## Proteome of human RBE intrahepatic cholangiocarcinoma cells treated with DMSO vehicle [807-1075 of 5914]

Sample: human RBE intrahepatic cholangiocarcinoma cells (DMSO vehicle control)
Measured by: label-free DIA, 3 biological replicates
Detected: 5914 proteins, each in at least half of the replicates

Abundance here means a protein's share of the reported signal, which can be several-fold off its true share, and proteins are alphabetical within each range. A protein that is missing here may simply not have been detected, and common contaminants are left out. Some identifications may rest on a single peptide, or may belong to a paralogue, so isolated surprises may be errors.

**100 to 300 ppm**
ATP-binding cassette sub-family D member 3 (ABCD3)
ATP-binding cassette sub-family F member 1 (ABCF1)
3-ketoacyl-CoA thiolase, mitochondrial (ACAA2)
Acetyl-CoA acetyltransferase, cytosolic (ACAT2)
Low molecular weight phosphotyrosine protein phosphatase (ACP1)
Alcohol dehydrogenase class-3 (ADH5)
Type-1 angiotensin II receptor-associated protein (AGTRAP)
Aldo-keto reductase family 1 member C1 (AKR1C1)
Aldo-keto reductase family 1 member C3 (AKR1C3)
THO complex subunit 4 (ALYREF)
Annexin A11 (ANXA11)
AP-2 complex subunit alpha-1 (AP2A1)
Amyloid-beta precursor protein (APP)
Rho GTPase-activating protein 1 (ARHGAP1)
Actin-related protein 2/3 complex subunit 2 (ARPC2)
Actin-related protein 2/3 complex subunit 3 (ARPC3)
Arylsulfatase L (ARSL)
Asparagine synthetase [glutamine-hydrolyzing] (ASNS)
ATP5MF-PTCD1 readthrough (ATP5MF-PTCD1)
V-type proton ATPase subunit G 1 (ATP6V1G1)
Ataxin-2-like protein (ATXN2L)
BRISC and BRCA1-A complex member 2 (BABAM2)
Barrier-to-autointegration factor (BANF1)
B-cell CLL/lymphoma 7 protein family member B (BCL7B)
Bridge-like lipid transfer protein family member 3A (BLTP3A)
Calumenin (CALU)
Calpain-2 catalytic subunit (CAPN2)
Calcium-regulated heat-stable protein 1 (CARHSP1)
Caspase-1 (CASP1)
Catalase (CAT)
CD320 antigen (CD320)
CD59 glycoprotein (CD59)
Ceramide synthase 2 (CERS2)
Cilia- and flagella-associated protein 47 (CFAP47)
Chromodomain-helicase-DNA-binding protein 3 (CHD3)
Protein cholesin (CHLSN)
Colipase (CLPS)
ATP-dependent clpX-like chaperone, mitochondrial (CLPX)
Clustered mitochondria protein homolog (CLUH)
CCR4-NOT transcription complex subunit 1 (CNOT1)
Coatomer subunit beta' (COPB2)
Coatomer subunit gamma-1 (COPG1)
Coordinator of PRMT5 and differentiation stimulator (COPRS)
COP9 signalosome complex subunit 3 (COPS3)
Coronin-1B (CORO1B)
Cytochrome c oxidase subunit 7A2, mitochondrial (COX7A2)
Cleavage and polyadenylation specificity factor subunit 6 (CPSF6)
Cold shock domain-containing protein E1 (CSDE1)
Cytoplasmic FMR1-interacting protein 1 (CYFIP1)
Drebrin (DBN1)
dCTP pyrophosphatase 1 (DCTPP1)
N(G),N(G)-dimethylarginine dimethylaminohydrolase 1 (DDAH1)
DNA damage-binding protein 1 (DDB1)
ATP-dependent RNA helicase DDX18 (DDX18)
Dihydrofolate reductase (DHFR)
ATP-dependent RNA helicase DHX15 (DHX15)
ATP-dependent RNA helicase DHX30 (DHX30)
DnaJ homolog subfamily A member 1 (DNAJA1)
DnaJ homolog subfamily C member 7 (DNAJC7)
Dolichol-phosphate mannosyltransferase subunit 1 (DPM1)
Protein dpy-30 homolog (DPY30)
Delta(3,5)-Delta(2,4)-dienoyl-CoA isomerase, mitochondrial (ECH1)
Enoyl-CoA hydratase domain-containing protein 3, mitochondrial (ECHDC3)
Enhancer of mRNA-decapping protein 4 (EDC4)
Eukaryotic translation initiation factor 1A, X-chromosomal (EIF1AX)
Eukaryotic translation initiation factor 2A (EIF2A)
Eukaryotic translation initiation factor 3 subunit I (EIF3I)
Eukaryotic translation initiation factor 3 subunit J (EIF3J)
Eukaryotic translation initiation factor 3 subunit L (EIF3L)
Eukaryotic initiation factor 4A-II (EIF4A2)
Elongin-B (ELOB)
Endonuclease G, mitochondrial (ENDOG)
Band 4.1-like protein 2 (EPB41L2)
Ephrin type-B receptor 2 (EPHB2)
Endoplasmic reticulum-Golgi intermediate compartment protein 1 (ERGIC1)
Extended synaptotagmin-1 (ESYT1)
Exosome complex component 10 (EXOSC10)
Exosome complex component RRP4 (EXOSC2)
Ezrin (EZR)
Fatty acid-binding protein 5 (FABP5)
Fumarylacetoacetase (FAH)
Constitutive coactivator of PPAR-gamma-like protein 1 (FAM120A)
Myelin-associated neurite-outgrowth inhibitor (FAM168B)
rRNA 2'-O-methyltransferase fibrillarin (FBL)
Flotillin-1 (FLOT1)
Far upstream element-binding protein 3 (FUBP3)
RNA-binding protein FXR1 (FXR1)
GTPase-activating protein and VPS9 domain-containing protein 1 (GAPVD1)
Rab GDP dissociation inhibitor alpha (GDI1)
Elongation factor G, mitochondrial (GFM1)
GRB10-interacting GYF protein 2 (GIGYF2)
Golgi apparatus protein 1 (GLG1)
GMP synthase [glutamine-hydrolyzing] (GMPS)
Guanine nucleotide-binding protein subunit alpha-11 (GNA11)
Guanine nucleotide-binding protein G(s) subunit alpha isoforms short (GNAS)
Glypican-1 (GPC1)
Glycerol-3-phosphate dehydrogenase, mitochondrial (GPD2)
Glutathione S-transferase kappa 1 (GSTK1)
Glutathione S-transferase omega-1 (GSTO1)
General transcription factor 3C polypeptide 3 (GTF3C3)
Hydroxyacyl-coenzyme A dehydrogenase, mitochondrial (HADH)
Histone acetyltransferase type B catalytic subunit (HAT1)
Histone deacetylase 2 (HDAC2)
Protein HGH1 homolog (HGH1)
Hepatocyte growth factor-regulated tyrosine kinase substrate (HGS)
HIG1 domain family member 1A, mitochondrial (HIGD1A)
Adenosine 5'-monophosphoramidase HINT3 (HINT3)
Hexokinase HKDC1 (HKDC1)
Heterogeneous nuclear ribonucleoprotein A0 (HNRNPA0)
Heterogeneous nuclear ribonucleoprotein A3 (HNRNPA3)
Heterogeneous nuclear ribonucleoprotein C-like 3 (HNRNPCL3/HNRNPCL4)
Heterogeneous nuclear ribonucleoprotein H2 (HNRNPH2)
Heterogeneous nuclear ribonucleoprotein U-like protein 1 (HNRNPUL1)
3-hydroxyacyl-CoA dehydrogenase type-2 (HSD17B10)
Very-long-chain 3-oxoacyl-CoA reductase (HSD17B12)
Protein HTATIP2 (HTATIP2)
Isoleucine--tRNA ligase, mitochondrial (IARS2)
Isocitrate dehydrogenase [NADP], mitochondrial (IDH2)
Inverted formin-2 (INF2)
Integrin alpha-2 (ITGA2)
Integrin alpha-6 (ITGA6)
Integrin alpha-V (ITGAV)
Jupiter microtubule associated homolog 1 (JPT1)
LINE-1 retrotransposable element ORF1 protein (L1RE1)
Laminin subunit gamma-1 (LAMC1)
La-related protein 1 (LARP1)
Lamin-B1 (LMNB1)
Lysophosphatidylcholine acyltransferase 1 (LPCAT1)
U6 snRNA-associated Sm-like protein LSm2 (LSM2)
U6 snRNA-associated Sm-like protein LSm8 (LSM8)
Microtubule-actin cross-linking factor 1, isoforms 1/2/3/5 (MACF1)
Malectin (MLEC)
MOB kinase activator 1A (MOB1A)
55 kDa erythrocyte membrane protein (MPP1)
Large ribosomal subunit protein uL11m (MRPL11)
Large ribosomal subunit protein mL39 (MRPL39)
Large ribosomal subunit protein mL41 (MRPL41)
Small ribosomal subunit protein uS15m (MRPS15)
Small ribosomal subunit protein mS22 (MRPS22)
DNA mismatch repair protein Msh6 (MSH6)
Exosome RNA helicase MTR4 (MTREX)
Myelin expression factor 2 (MYEF2)
NADH dehydrogenase [ubiquinone] 1 alpha subcomplex subunit 5 (NDUFA5)
NADH dehydrogenase [ubiquinone] 1 alpha subcomplex assembly factor 2 (NDUFAF2)
NADH dehydrogenase [ubiquinone] 1 beta subcomplex subunit 4 (NDUFB4)
NADH dehydrogenase [ubiquinone] 1 beta subcomplex subunit 9 (NDUFB9)
NADH dehydrogenase [ubiquinone] iron-sulfur protein 2, mitochondrial (NDUFS2)
NIF3-like protein 1 (NIF3L1)
Ribosome biogenesis protein NSA2 homolog (NSA2)
Cytosolic 5'-nucleotidase 3A (NT5C3A)
Cleavage and polyadenylation specificity factor subunit 5 (NUDT21)
ADP-sugar pyrophosphatase (NUDT5)
Nuclear mitotic apparatus protein 1 (NUMA1)
Nuclear pore complex protein Nup107 (NUP107)
Nuclear pore membrane glycoprotein 210 (NUP210)
Nuclear pore complex protein Nup214 (NUP214)
Nuclear pore complex protein Nup98-Nup96 (NUP98)
Proteasomal ATPase-associated factor 1 (PAAF1)
Polyadenylate-binding protein 2 (PABPN1)
Parkinson disease protein 7 (PARK7)
Phosphoenolpyruvate carboxykinase [GTP], mitochondrial (PCK2)
PEST proteolytic signal-containing nuclear protein (PCNP)
Ethanolamine-phosphate cytidylyltransferase (PCYT2)
2',5'-phosphodiesterase 12 (PDE12)
Pyruvate dehydrogenase E1 component subunit beta, mitochondrial (PDHB)
Phosphatidylethanolamine-binding protein 1 (PEBP1)
Phosphoribosylformylglycinamidine synthase (PFAS)
Prefoldin subunit 6 (PFDN6)
14 kDa phosphohistidine phosphatase (PHPT1)
Serine/threonine-protein kinase N1 (PKN1)
Perilipin-3 (PLIN3)
Multifunctional procollagen lysine hydroxylase and glycosyltransferase LH3 (PLOD3)
Mitochondrial-processing peptidase subunit alpha (PMPCA)
Mismatch repair endonuclease PMS2 (PMS2)
DNA polymerase delta catalytic subunit (POLD1)
DNA-directed RNA polymerase I subunit RPA1 (POLR1A)
DNA-directed RNA polymerases I and III subunit RPAC1 (POLR1C)
DNA-directed RNA polymerase II subunit RPB1 (POLR2A)
Protein phosphatase methylesterase 1 (PPME1)
Serine/threonine-protein phosphatase PP1-alpha catalytic subunit (PPP1CA)
Polyglutamine-binding protein 1 (PQBP1)
U4/U6 small nuclear ribonucleoprotein Prp31 (PRPF31)
Phosphoserine aminotransferase (PSAT1)
Proteasome subunit alpha type-1 (PSMA1)
Proteasome subunit beta type-3 (PSMB3)
Proteasome subunit beta type-7 (PSMB7)
26S proteasome regulatory subunit 4 (PSMC1)
26S proteasome non-ATPase regulatory subunit 2 (PSMD2)
26S proteasome non-ATPase regulatory subunit 6 (PSMD6)
Prostaglandin E synthase 3 (PTGES3)
Parathymosin (PTMS)
Tyrosine-protein phosphatase non-receptor type 1 (PTPN1)
Dihydropteridine reductase (QDPR)
KH domain-containing RNA-binding protein QKI (QKI)
Ras-related protein Rab-1B (RAB1B)
Ras-related protein Rab-28 (RAB28)
Ras-related protein Rab-2A (RAB2A)
Rab-like protein 6 (RABL6)
Rac GTPase-activating protein 1 (RACGAP1)
Ras GTPase-activating protein 1 (RASA1)
Histone-binding protein RBBP7 (RBBP7)
RNA-binding protein 4 (RBM4)
RNA-binding protein 42 (RBM42)
RNA-binding motif protein, X chromosome (RBMX)
Mitochondrial Rho GTPase 2 (RHOT2)
RNA-binding region-containing protein 3 (RNPC3)
Large ribosomal subunit protein eL15 (RPL15)
Large ribosomal subunit protein eL29 (RPL29)
Large ribosomal subunit protein eL36 (RPL36)
Large ribosomal subunit protein eL42 (RPL36A)
Dolichyl-diphosphooligosaccharide--protein glycosyltransferase subunit 2 (RPN2)
Small COPII coat GTPase SAR1B (SAR1B)
Serine--tRNA ligase, cytoplasmic (SARS1)
N-terminal kinase-like protein (SCYL1)
SEC23-interacting protein (SEC23IP)
Protein transport protein Sec24C (SEC24C)
Protein transport protein Sec31A (SEC31A)
Splicing factor 3A subunit 1 (SF3A1)
Splicing factor 3A subunit 3 (SF3A3)
Splicing factor 3B subunit 5 (SF3B5)
SRA stem-loop-interacting RNA-binding protein, mitochondrial (SLIRP)
SWI/SNF complex subunit SMARCC1 (SMARCC1)
Structural maintenance of chromosomes protein 3 (SMC3)
U1 small nuclear ribonucleoprotein 70 kDa (SNRNP70)
Small nuclear ribonucleoprotein Sm D2 (SNRPD2)
Sorting nexin-2 (SNX2)
Serine/arginine-rich splicing factor 10 (SRSF10)
Translocon-associated protein subunit gamma (SSR3)
Serine/threonine-protein kinase 10 (STK10)
Serine-threonine kinase receptor-associated protein (STRAP)
Succinate--CoA ligase [ADP-forming] subunit beta, mitochondrial (SUCLA2)
Small ubiquitin-related modifier 3 (SUMO3/SUMO2)
Transcription elongation factor SPT4 (SUPT4H1)
Synaptojanin-2 (SYNJ2)
Synaptophysin-like protein 1 (SYPL1)
TBC1 domain family member 4 (TBC1D4)
Transducin beta-like protein 3 (TBL3)
Transcription elongation regulator 1 (TCERG1)
Protein-glutamine gamma-glutamyltransferase 2 (TGM2)
Thimet oligopeptidase (THOP1)
tRNA (guanine(6)-N(2))-methyltransferase THUMP3 (THUMPD3)
Talin-2 (TLN2)
182 kDa tankyrase-1-binding protein (TNKS1BP1)
Mitochondrial import receptor subunit TOM34 (TOMM34)
Mitochondrial import receptor subunit TOM6 homolog (TOMM6)
Torsin-1A-interacting protein 1 (TOR1AIP1)
Torsin-2A (TOR2A)
18S rRNA aminocarboxypropyltransferase (TSR3)
Tubulin--tyrosine ligase-like protein 12 (TTLL12)
UDP-N-acetylhexosamine pyrophosphorylase (UAP1)
NEDD8-conjugating enzyme Ubc12 (UBE2M)
Ubiquitin-conjugating enzyme E2 T (UBE2T)
Ubiquitin-conjugating enzyme E2 variant 1 (UBE2V1)
UBX domain-containing protein 1 (UBXN1)
UDP-glucose:glycoprotein glucosyltransferase 1 (UGGT1)
UTP--glucose-1-phosphate uridylyltransferase (UGP2)
Protein unc-119 homolog A (UNC119)
Regulator of nonsense transcripts 1 (UPF1)
Cytochrome b-c1 complex subunit 7 (UQCRB)
Cytochrome b-c1 complex subunit 1, mitochondrial (UQCRC1)
Ubiquitin carboxyl-terminal hydrolase 14 (USP14)
Ubiquitin carboxyl-terminal hydrolase 17-like protein 3 (USP17L3/USP17L5/USP17L15/…)
Ubiquitin carboxyl-terminal hydrolase 7 (USP7)
Non-selective voltage-gated ion channel VDAC3 (VDAC3)
Methylosome protein WDR77 (WDR77)
Zinc finger CCCH-type antiviral protein 1 (ZC3HAV1)
Zinc finger CCHC domain-containing protein 8 (ZCCHC8)
Zinc finger Y-chromosomal protein (ZFY/ZFX)
Protein ZNRD2 (ZNRD2)